# Rattus norvegicus Usp32 (ubiquitinyl hydrolase 1)

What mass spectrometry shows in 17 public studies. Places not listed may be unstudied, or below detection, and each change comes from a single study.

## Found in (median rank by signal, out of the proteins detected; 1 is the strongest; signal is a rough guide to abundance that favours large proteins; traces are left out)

nucleus accumbens | #1800 of 5900 (2 studies, 1100 to 2600)
neurointermediate lobe of pituitary | #2100 of 7400 (2 studies, 1600 to 2700)
frontal cortex | #2300 of 5800 (2 studies, 2200 to 2400)
hippocampus | #3200 of 8000 (3 studies, 2100 to 3200)
medial prefrontal cortex | #2600 of 4500 (1 study)
spinal cord | #3200 of 6700 (2 studies, 3000 to 3400)
cerebral cortex | #2700 of 3900 (1 study)
cerebellum molecular layer | #3400 of 5100 (1 study)
cerebellar white matter | #3400 of 4900 (1 study)
testis | #3900 of 5600 (1 study)
INS-1E cells | #6300 of 10000 (1 study)

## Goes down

Torin1 vs untreated, wild type — rat RCS chondrosarcoma cells — 2× (n=4)

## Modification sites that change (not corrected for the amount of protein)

S1193 phosphorylation (D3ZBB7): DNP vs untreated — differentiated rat L6 myotubes — 8.9× higher (n=4)
S1193 phosphorylation (D3ZBB7): aripiprazole vs untreated — differentiated rat L6 myotubes — 5.9× higher (n=4)
S1199 phosphorylation (D3ZBB7): hyperosmotic stress vs untreated — differentiated rat L6 myotubes — 11× higher (n=3)